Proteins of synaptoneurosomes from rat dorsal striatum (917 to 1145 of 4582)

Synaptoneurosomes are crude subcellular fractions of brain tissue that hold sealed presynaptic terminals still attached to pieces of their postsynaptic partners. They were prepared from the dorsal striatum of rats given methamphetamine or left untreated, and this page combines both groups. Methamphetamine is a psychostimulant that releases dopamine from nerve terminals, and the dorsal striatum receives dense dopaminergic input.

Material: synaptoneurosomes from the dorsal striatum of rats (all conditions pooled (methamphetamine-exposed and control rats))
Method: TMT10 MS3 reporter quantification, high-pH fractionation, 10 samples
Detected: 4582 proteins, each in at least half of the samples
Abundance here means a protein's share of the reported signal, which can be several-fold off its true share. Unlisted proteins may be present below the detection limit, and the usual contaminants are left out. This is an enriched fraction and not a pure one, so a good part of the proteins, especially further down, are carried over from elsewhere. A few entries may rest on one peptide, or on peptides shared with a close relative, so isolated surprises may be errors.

| symbol | protein id | protein | share (%) | usual location |
| --- | --- | --- | --- | --- |
| Cct3 | Q6P502 | T-complex protein 1 subunit gamma | 0.026 | cytoplasm |
| Psap | P10960 | Prosaposin | 0.026 | lysosome and secreted |
| Ywhab | P35213 | 14-3-3 protein beta/alpha | 0.026 | cytoplasm and melanosome |
| Rnf126 | Q499Q1 | RING-type E3 ubiquitin transferase | 0.026 |  |
| Fahd2a | B2RYW9 | Oxaloacetate tautomerase Fahd2a, mitochondrial | 0.026 | mitochondrion |
| Pak3 | Q62829 | Serine/threonine-protein kinase PAK 3 | 0.026 | cytoplasm |
| Thnsl1 | E9PTK4 | Threonine synthase-like 1 | 0.026 |  |
| Maob | P19643 | Amine oxidase [flavin-containing] B | 0.026 | mitochondrion |
| Prps1 | P60892 | Ribose-phosphate pyrophosphokinase 1 | 0.026 |  |
| Arpc4 | A0A8I5Y5E8 | Actin-related protein 2/3 complex subunit 4 | 0.026 |  |
| Pcyt2 | O88637 | Ethanolamine-phosphate cytidylyltransferase | 0.026 |  |
| Strn | P70483 | Striatin | 0.026 | cytoplasm and membrane |
| Aars1 | P50475 | Alanine--tRNA ligase, cytoplasmic | 0.026 | cytoplasm and nucleus |
| Psmd13 | B0BN93 | 26S proteasome non-ATPase regulatory subunit 13 | 0.026 |  |
| Scg5 | P27682 | Neuroendocrine protein 7B2 | 0.026 | secreted |
| Tppp3 | Q5PPN5 | Tubulin polymerization-promoting protein family member 3 | 0.026 | cytoplasm and cytoskeleton |
| Eps15l1 | D3ZJR1 | Epidermal growth factor receptor pathway substrate 15-like 1 | 0.026 |  |
| Ly6h | F1LNW6 | Lymphocyte antigen 6 family member H | 0.026 |  |
| Rnf14 | A6J3F9 | RBR-type E3 ubiquitin transferase | 0.026 |  |
| Pcyox1 | Q99ML5 | Prenylcysteine oxidase 1 | 0.026 | lysosome |
| Fmnl2 | A0A8I6AKV5 | Formin-like 2 | 0.026 |  |
| Slc8a1 | Q01728 | Sodium/calcium exchanger 1 | 0.026 | cell membrane and cell projection |
| Snph | B5DF41 | Syntaphilin | 0.026 | membrane and synapse |
| Tbc1d24 | A0A0G2K5B0 | TBC1 domain family member 24 | 0.026 |  |
| Ddah1 | O08557 | N(G),N(G)-dimethylarginine dimethylaminohydrolase 1 | 0.026 |  |
| Iba57 | D4ADG2 | Iron-sulfur cluster assembly factor IBA57 | 0.025 |  |
| Sars1 | Q6P799 | Serine--tRNA ligase, cytoplasmic | 0.025 | cytoplasm and nucleus |
| Cspg5 | Q9ERQ6 | Chondroitin sulfate proteoglycan 5 | 0.025 | cell membrane and synaptic cell membrane |
| Trappc11 | D3ZHI8 | Trafficking protein particle complex subunit 11 | 0.025 |  |
| Cops3 | Q68FW9 | COP9 signalosome complex subunit 3 | 0.025 | cytoplasm and nucleus |
| Cyp46a1 | F7EN52 | Cytochrome P450, family 46, subfamily a, polypeptide 1 | 0.025 |  |
| Pura | P86252 | Transcriptional activator protein Pur-alpha | 0.025 | nucleus |
| Syt7 | Q62747 | Synaptotagmin-7 | 0.025 | cell membrane and presynaptic cell membrane |
| Vat1l | M0R3N4 | Vesicle amine transport 1-like | 0.025 |  |
| Ranbp1 | A0A8I5ZTU5 | RAN binding protein 1 | 0.025 |  |
| Cnksr2 | Q9Z1T4 | Connector enhancer of kinase suppressor of ras 2 | 0.025 | cytoplasm and membrane |
| Atp5f1e | P29418 | ATP synthase F(1) complex subunit epsilon, mitochondrial | 0.025 | mitochondrion |
| Lingo1 | G3V881 | Leucine rich repeat and Ig domain containing 1 | 0.025 |  |
| Cyfip1 | D4A8H8 | Cytoplasmic FMR1-interacting protein | 0.025 |  |
| Fech | D3ZBM3 | Ferrochelatase | 0.025 |  |
| Mtx1 | A0A0G2JU49 | Metaxin 1 | 0.025 |  |
| Ptges3 | P83868 | Prostaglandin E synthase 3 | 0.025 | cytoplasm |
| Ensa | P60841 | Alpha-endosulfine | 0.025 | cytoplasm |
| Srpk2 | B1WBT4 | SRSF protein kinase 2 | 0.025 |  |
| Pcdh1 | A0A0G2K6T9 | Protocadherin 1 | 0.025 |  |
| Hibadh | P29266 | 3-hydroxyisobutyrate dehydrogenase, mitochondrial | 0.025 | mitochondrion |
| Lypla2 | Q9QYL8 | Acyl-protein thioesterase 2 | 0.025 | cytoplasm |
| Cyb5a | P00173 | Cytochrome b5 | 0.025 | endoplasmic reticulum and microsome membrane |
| Arc | Q63053 | Activity-regulated cytoskeleton-associated protein | 0.025 | extracellular vesicle membrane and postsynaptic cell membrane |
| Ncan | P55067 | Neurocan core protein | 0.025 | secreted |
| Slc27a1 | P97849 | Long-chain fatty acid transport protein 1 | 0.025 | cell membrane and endomembrane system |
| Ube2l3 | D3Z8W5 | Ube2l3 protein | 0.025 |  |
| Rras2 | Q5BJU0 | RAS related 2 | 0.025 |  |
| Dusp3 | A0A8I6AF61 | Dual specificity protein phosphatase | 0.025 |  |
| Add3 | Q62847 | Gamma-adducin | 0.025 | cytoplasm and cytoskeleton |
| Htatip2 | B0BNF8 | Protein HTATIP2 | 0.025 |  |
| Ppm1a | P20650 | Protein phosphatase 1A | 0.025 | nucleus and cytoplasm |
| Gnas | Q63803 | Guanine nucleotide-binding protein G(s) subunit alpha isoforms XLas | 0.025 | cell membrane and apical cell membrane |
| Carhsp1 | Q9WU49 | Calcium-regulated heat stable protein 1 | 0.025 | cytoplasm and p-body |
| Coq9 | Q68FT1 | Ubiquinone biosynthesis protein COQ9, mitochondrial | 0.025 | mitochondrion |
| Psmb7 | Q9JHW0 | Proteasome subunit beta type-7 | 0.025 | cytoplasm and nucleus |
| Ppp2r5c | D4A1A5 | Serine/threonine-protein phosphatase 2A 56 kDa regulatory subunit | 0.025 |  |
| Gsn | Q68FP1 | Gelsolin | 0.025 | secreted and cytoplasm |
| Phyhipl | Q6AYN4 | Phytanoyl-CoA hydroxylase-interacting protein-like | 0.025 |  |
| Ppa2 | D4A830 | inorganic diphosphatase | 0.025 |  |
| Tmem245 | D3ZXD8 | Transmembrane protein 245 | 0.025 | membrane |
| Cpt1a | P32198 | Carnitine O-palmitoyltransferase 1, liver isoform | 0.025 | mitochondrion |
| Hexb | Q6AXR4 | Beta-hexosaminidase subunit beta | 0.025 | lysosome and cytoplasmic vesicle |
| Pdk3 | A6IPZ9 | Protein-serine/threonine kinase | 0.025 |  |
| Dmtn | A0A8I5ZXT2 | Dematin actin binding protein | 0.025 |  |
| Nap1l1 | Q9Z2G8 | Nucleosome assembly protein 1-like 1 | 0.025 | nucleus and melanosome |
| Cops6 | A0A8I5YBR2 | COP9 signalosome complex subunit 6 | 0.024 |  |
| Cadm1 | Q6AYP5 | Cell adhesion molecule 1 | 0.024 | cell membrane and synapse |
| Micu1 | Q6P6Q9 | Calcium uptake protein 1, mitochondrial | 0.024 | mitochondrion |
| Gdap1 | D4A5X7 | Ganglioside-induced differentiation-associated-protein 1 | 0.024 |  |
| Epm2aip1 | F1M471 | EPM2A interacting protein 1 | 0.024 |  |
| Mapk3 | P21708 | Mitogen-activated protein kinase 3 | 0.024 | cytoplasm and nucleus |
| Agk | D3Z9L0 | Acylglycerol kinase, mitochondrial | 0.024 |  |
| Hnrnpk | P61980 | Heterogeneous nuclear ribonucleoprotein K | 0.024 | cytoplasm and nucleus |
| Myo1d | Q63357 | Unconventional myosin-Id | 0.024 | cytoplasm and perikaryon |
| Dars2 | Q3KRD0 | Aspartate--tRNA ligase, mitochondrial | 0.024 | mitochondrion |
| Osbpl1a | Q8K4M9 | Oxysterol-binding protein-related protein 1 | 0.024 | late endosome |
| Dync1li1 | Q9QXU8 | Cytoplasmic dynein 1 light intermediate chain 1 | 0.024 | cytoplasm and chromosome |
| Grb2 | P62994 | Growth factor receptor-bound protein 2 | 0.024 | nucleus and cytoplasm |
| Sord | P27867 | Sorbitol dehydrogenase | 0.024 | mitochondrion and cell projection |
| Slirp | D4A4W6 | SRA stem-loop interacting RNA binding protein | 0.024 |  |
| Adgrb1 | C0HL12 | Adhesion G protein-coupled receptor B1 | 0.024 | cell membrane and cell projection |
| Aldh18a1 | A0A8I6AAN3 | Delta-1-pyrroline-5-carboxylate synthase | 0.024 |  |
| Rps10 | P63326 | Small ribosomal subunit protein eS10 | 0.024 | cytoplasm and nucleus |
| Tln1 | G3V852 | Talin 1 | 0.024 |  |
| Sh3glb1 | Q6AYE2 | Endophilin-B1 | 0.024 | cytoplasm and Golgi |
| Gjc3 | A0A8I5ZPD7 | Gap junction protein | 0.024 |  |
| Coro2b | F1LMV9 | Coronin | 0.024 |  |
| Rab9b | D3ZP15 | RAB9B, member RAS oncogene family | 0.024 |  |
| Pygm | P09812 | Glycogen phosphorylase, muscle form | 0.024 |  |
| Dclk1 | O08875 | Serine/threonine-protein kinase DCLK1 | 0.024 |  |
| Atp6v1d | Q6P503 | V-type proton ATPase subunit D | 0.024 |  |
| Apod | P23593 | Apolipoprotein D | 0.024 | secreted |
| Ctbp1 | Q9Z2F5 | C-terminal-binding protein 1 | 0.024 | cytoplasm and nucleus |
| Zwint | Q8VIL3 | Outer kinetochore KNL1 complex subunit ZWINT | 0.024 | nucleus and chromosome |
| Gosr2 | O35165 | Golgi SNAP receptor complex member 2 | 0.024 | Golgi and endoplasmic reticulum |
| Ube2f | Q5U203 | NEDD8-conjugating enzyme UBE2F | 0.024 |  |
| Ech1 | Q62651 | Delta(3,5)-Delta(2,4)-dienoyl-CoA isomerase, mitochondrial | 0.024 | mitochondrion and peroxisome |
| Gabarapl1 | Q0VGK0 | Gamma-aminobutyric acid receptor-associated protein-like 1 | 0.024 | cytoplasmic vesicle and autophagosome |
| Eloc | P83941 | Elongin-C | 0.024 | nucleus |
| Aldh4a1 | P0C2X9 | Delta-1-pyrroline-5-carboxylate dehydrogenase, mitochondrial | 0.024 | mitochondrion |
| Rasgrp2 | P0C643 | RAS guanyl-releasing protein 2 | 0.024 | cytoplasm and cytosol |
| Ndufb1 | P0DN35 | NADH dehydrogenase [ubiquinone] 1 beta subcomplex subunit 1 | 0.024 | mitochondrion |
| Cntnap2 | A0A8I6GH02 | Contactin associated protein 2 | 0.024 |  |
| Arl6ip5 | Q9ES40 | PRA1 family protein 3 | 0.024 | endoplasmic reticulum and cell membrane |
| Asap1 | Q1AAU6 | Arf-GAP with SH3 domain, ANK repeat and PH domain-containing protein 1 | 0.024 | cytoplasm and membrane |
| Ndrg3 | Q6AYR2 | Protein NDRG3 | 0.024 |  |
| Ndufv3 | Q6PCU8 | NADH dehydrogenase [ubiquinone] flavoprotein 3, mitochondrial | 0.024 | mitochondrion |
| Plekhb1 | Q9WU68 | Pleckstrin homology domain-containing family B member 1 | 0.024 | membrane and cytoplasm |
| Dpysl4 | Q62951 | Dihydropyrimidinase-related protein 4 | 0.024 | cytoplasm |
| Oat | P04182 | Ornithine aminotransferase, mitochondrial | 0.024 | mitochondrion |
| Ndufb11 | D4A7L4 | NADH dehydrogenase [ubiquinone] 1 beta subcomplex subunit 11, mitochondrial | 0.024 |  |
| Mgll | Q8R431 | Monoglyceride lipase | 0.024 | cytoplasm and cytosol |
| Srgap3 | F1M5M9 | SLIT-ROBO Rho GTPase activating protein 3 | 0.024 |  |
| Fyn | Q62844 | Tyrosine-protein kinase Fyn | 0.023 | cytoplasm and nucleus |
| Rabgap1 | A0A8I5Y656 | RAB GTPase activating protein 1 | 0.023 |  |
| Inpp4a | Q62784 | Inositol polyphosphate-4-phosphatase type I A | 0.023 | early endosome membrane and recycling endosome membrane |
| Purb | Q68A21 | Transcriptional regulator protein Pur-beta | 0.023 | nucleus |
| Uggt1 | Q9JLA3 | UDP-glucose:glycoprotein glucosyltransferase 1 | 0.023 | endoplasmic reticulum |
| Gabarapl2 | P60522 | Gamma-aminobutyric acid receptor-associated protein-like 2 | 0.023 | cytoplasmic vesicle and autophagosome |
| Rell1 | B0BNL7 | RELT-like 1 | 0.023 |  |
| Cab39 | A0A0G2JZH0 | Calcium binding protein 39 | 0.023 |  |
| Daam1 | A0A8I6GM04 | Dishevelled associated activator of morphogenesis 1 | 0.023 |  |
| Nsfl1c | O35987 | NSFL1 cofactor p47 | 0.023 | nucleus and Golgi |
| Mfn2 | Q8R500 | Mitofusin-2 | 0.023 | mitochondrion |
| Afdn | O35889 | Afadin | 0.023 | cell junction and adherens junction |
| Cav1 | P41350 | Caveolin-1 | 0.023 | Golgi and cell membrane |
| Glrx5 | D4ADD7 | Glutaredoxin 5 | 0.023 |  |
| Pdxk | O35331 | Pyridoxal kinase | 0.023 | cytoplasm and cytosol |
| Oxsm | G3V6R7 | 3-oxoacyl-[acyl-carrier-protein] synthase, mitochondrial | 0.023 |  |
| Cbr3 | B2GV72 | Carbonyl reductase [NADPH] 3 | 0.023 | cytoplasm |
| Psmd8 | F1LMQ3 | 26S proteasome non-ATPase regulatory subunit 8 | 0.023 |  |
| Ppfia2 | A0A8I6AM56 | PTPRF interacting protein alpha 2 | 0.023 |  |
| Tecr | Q64232 | Very-long-chain enoyl-CoA reductase | 0.023 | endoplasmic reticulum |
| Arl6 | B1WC73 | ADP-ribosylation factor-like protein 6 | 0.023 |  |
| Sdr39u1 | D3ZYY0 | Short chain dehydrogenase/reductase family 39U, member 1 | 0.023 |  |
| Prpsap1 | Q63468 | Phosphoribosyl pyrophosphate synthase-associated protein 1 | 0.023 |  |
| Pfkl | P30835 | ATP-dependent 6-phosphofructokinase, liver type | 0.023 | cytoplasm |
| Nrxn3 | Q07310 | Neurexin-3 | 0.023 | presynaptic cell membrane |
| Abcb8 | Q5RKI8 | Mitochondrial potassium channel ATP-binding subunit | 0.023 | mitochondrion |
| Akap12 | Q5QD51 | A-kinase anchor protein 12 | 0.023 | cytoplasm and cytoskeleton |
| Mapk8ip3 | E9PSK7 | C-Jun-amino-terminal kinase-interacting protein 3 | 0.023 | cytoplasm and Golgi |
| Nav1 | D4A5I4 | Neuron navigator 1 | 0.023 |  |
| Scamp1 | P56603 | Secretory carrier-associated membrane protein 1 | 0.023 | Golgi and recycling endosome membrane |
| Epn1 | O88339 | Epsin-1 | 0.023 | cytoplasm and cell membrane |
| Cplx3 | D4ABY0 | Complexin 3 | 0.023 |  |
| Pccb | P07633 | Propionyl-CoA carboxylase beta chain, mitochondrial | 0.023 | mitochondrion |
| Acot8 | Q8VHK0 | Acyl-coenzyme A thioesterase 8 | 0.023 | peroxisome |
| Gng13 | G3V8Y0 | G protein gamma domain-containing protein | 0.023 |  |
| Rab15 | P35289 | Ras-related protein Rab-15 | 0.023 | cell membrane |
| Slc44a2 | B4F795 | Choline transporter-like protein 2 | 0.023 | cell membrane and mitochondrion |
| Uqcrh | Q5M9I5 | Cytochrome b-c1 complex subunit 6, mitochondrial | 0.023 | mitochondrion |
| Pmpca | P20069 | Mitochondrial-processing peptidase subunit alpha | 0.023 | mitochondrion |
| Sqstm1 | O08623 | Sequestosome-1 | 0.023 | cytoplasmic vesicle and autophagosome |
| Sirt5 | Q68FX9 | NAD-dependent protein deacylase sirtuin-5, mitochondrial | 0.023 | mitochondrion and cytoplasm |
| Necap1 | P69682 | Adaptin ear-binding coat-associated protein 1 | 0.023 | cytoplasmic vesicle and clathrin-coated vesicle membrane |
| Scn1b | Q00954 | Sodium channel regulatory subunit beta-1 | 0.023 | cell membrane and perikaryon |
| Pcdh7 | Q68HB6 | Protocadherin 7 | 0.023 |  |
| Map2k4 | Q4KSH6 | Dual specificity mitogen-activated protein kinase kinase 4 | 0.023 |  |
| Lancl2 | Q68FQ9 | LanC lantibiotic synthetase component C-like 2 (Bacterial) | 0.023 |  |
| Pck2 | A0A8I6AH39 | phosphoenolpyruvate carboxykinase (GTP) | 0.023 |  |
| Csnk2a1 | P19139 | Casein kinase II subunit alpha | 0.023 | nucleus |
| Cndp2 | Q6Q0N1 | Cytosolic non-specific dipeptidase | 0.023 | cytoplasm |
| Rps6 | P62755 | Small ribosomal subunit protein eS6 | 0.023 | cytoplasm and nucleus |
| Lin7c | Q792I0 | Protein lin-7 homolog C | 0.023 | cell membrane and basolateral cell membrane |
| Denr | D3ZU54 | Density-regulated protein | 0.023 |  |
| Ap1s1 | B5DFI3 | AP complex subunit sigma | 0.023 |  |
| Cct6a | F7ELS2 | Chaperonin containing TCP1 subunit 6A | 0.023 |  |
| Atp9a | A0A8I6GI47 | Phospholipid-transporting ATPase | 0.023 |  |
| Sh3bgrl3 | B2RZ27 | SH3 domain-binding glutamic acid-rich-like protein 3 | 0.023 | cytoplasm and cytosol |
| Fabp5 | P55053 | Fatty acid-binding protein 5 | 0.023 | cytoplasm and nucleus |
| Nfu1 | D3ZA85 | NFU1 iron-sulfur cluster scaffold homolog, mitochondrial | 0.023 |  |
| Mag | P07722 | Myelin-associated glycoprotein | 0.022 | cell membrane and membrane raft |
| Bcat1 | P54690 | Branched-chain-amino-acid aminotransferase, cytosolic | 0.022 | cytoplasm |
| Chmp6 | D3ZDR2 | Charged multivesicular body protein 6 | 0.022 |  |
| Rpl34-ps1 | D4A4W9 | 60S ribosomal protein L34 | 0.022 |  |
| Lmo7 | A0A0G2K8R3 | LIM domain 7 | 0.022 |  |
| Dnm3 | Q08877 | Dynamin-3 | 0.022 | cytoplasm and cytoskeleton |
| Lmbrd2 | D3ZUP8 | LMBR1 domain containing 2 | 0.022 |  |
| LOC498555 | D4A4D5 | Large ribosomal subunit protein P2 | 0.022 |  |
| Sfxn3 | Q9JHY2 | Sideroflexin-3 | 0.022 | mitochondrion |
| Psma4 | P21670 | Proteasome subunit alpha type-4 | 0.022 | cytoplasm and nucleus |
| Pgm3 | B2RYN0 | Phosphoacetylglucosamine mutase | 0.022 |  |
| Begain | O88881 | Brain-enriched guanylate kinase-associated protein | 0.022 | cytoplasm and membrane |
| Abcd3 | P16970 | ATP-binding cassette sub-family D member 3 | 0.022 | peroxisome |
| Slc4a4 | Q9JI66 | Electrogenic sodium bicarbonate cotransporter 1 | 0.022 | basolateral cell membrane and cell membrane |
| Rhog | Q32PX6 | Ras homolog family member G | 0.022 |  |
| LOC100360846 | A0A0G2JSL0 | Proteasome subunit beta | 0.022 |  |
| Emc10 | Q6AYH6 | ER membrane protein complex subunit 10 | 0.022 | endoplasmic reticulum |
| Coq7 | Q63619 | NADPH-dependent 3-demethoxyubiquinone 3-hydroxylase, mitochondrial | 0.022 | mitochondrion |
| Dag1 | F1M8K0 | Dystroglycan 1 | 0.022 |  |
| Nptx1 | P47971 | Neuronal pentraxin-1 | 0.022 | secreted and cytoplasmic vesicle |
| Prune1 | Q6AYG3 | Exopolyphosphatase PRUNE1 | 0.022 | cytoplasm and nucleus |
| Prickle2 | F1M0J7 | Prickle planar cell polarity protein 2 | 0.022 |  |
| Akr1a1 | P51635 | Aldo-keto reductase family 1 member A1 | 0.022 | cytoplasm and cytosol |
| Dynll2 | Q78P75 | Dynein light chain 2, cytoplasmic | 0.022 | cytoplasm and cytoskeleton |
| Snx30 | A0A0G2JUF2 | Sorting nexin family member 30 | 0.022 |  |
| Cacng3 | Q8VHX0 | Voltage-dependent calcium channel gamma-3 subunit | 0.022 | membrane |
| Pdpr | A0A8I5ZQQ3 | Pyruvate dehydrogenase phosphatase regulatory subunit | 0.022 |  |
| Braf | A0A8I6ATH0 | non-specific serine/threonine protein kinase | 0.022 |  |
| Srgap2 | D4A208 | SLIT-ROBO Rho GTPase-activating protein 2 | 0.022 | cell membrane and cell projection |
| L1cam | Q05695 | Neural cell adhesion molecule L1 | 0.022 | cell membrane and cell projection |
| Elob | P62870 | Elongin-B | 0.022 | nucleus |
| Eef1g | Q68FR6 | Elongation factor 1-gamma | 0.022 |  |
| Ntrk2 | Q63604 | BDNF/NT-3 growth factors receptor | 0.022 | cell membrane and endosome membrane |
| Tmem35a | Q6JAM9 | Novel acetylcholine receptor chaperone | 0.022 | peroxisome and cytoplasmic vesicle |
| Rimbp2 | Q9JIR1 | RIMS-binding protein 2 | 0.022 | cell membrane and synapse |
| Rab3gap2 | Q5U1Z0 | Rab3 GTPase-activating protein non-catalytic subunit | 0.022 | cytoplasm and endoplasmic reticulum |
| Caskin1 | Q8VHK2 | Caskin-1 | 0.022 | cytoplasm |
| Cpne6 | D4ACG7 | Copine 6 | 0.022 |  |
| Arhgap21 | A0A8I6GDA1 | Rho GTPase activating protein 21 | 0.022 |  |
| Cdkl5 | A0A8I5ZVL4 | Cyclin-dependent kinase-like 5 | 0.022 |  |
| Tenm3 | A0A8I5Y4Y3 | Teneurin transmembrane protein 3 | 0.022 |  |
| Osbpl6 | D4A0F3 | Oxysterol-binding protein | 0.022 |  |
| Soga3 | A0A8I6A680 | SOGA family member 3 | 0.022 |  |
| Coasy | Q5XIA5 | Coenzyme A synthase | 0.022 |  |
| Armc10 | B1WBW4 | Armadillo repeat-containing protein 10 | 0.022 | endoplasmic reticulum and mitochondrion |
| Vcan | Q9ERB4 | Versican core protein | 0.022 | secreted and extracellular space |
| Cplx1 | P63041 | Complexin-1 | 0.022 | cytoplasm and cytosol |
| Rwdd4 | Q569B7 | RWD domain-containing protein 4 | 0.021 |  |
| Abi1 | Q9QZM5 | Abl interactor 1 | 0.021 | cytoplasm and nucleus |
| Crat | Q704S8 | Carnitine O-acetyltransferase | 0.021 | endoplasmic reticulum and peroxisome |
| Bcan | P55068 | Brevican core protein | 0.021 | secreted and extracellular space |
| ENSRNOG00000066901 | A0A8I6A2W1 | Histone H2B | 0.021 |  |